# MYO1C Myosin IC, Macaca fascicularis

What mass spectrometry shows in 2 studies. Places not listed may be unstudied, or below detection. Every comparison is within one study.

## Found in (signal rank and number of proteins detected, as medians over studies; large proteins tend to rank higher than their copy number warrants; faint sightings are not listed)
- liver [rank 1300 of 4300 (1 study)]
- spinal cord [rank 2600 of 5200 (1 study)]
- cerebral cortex [rank 3100 of 5300 (1 study)]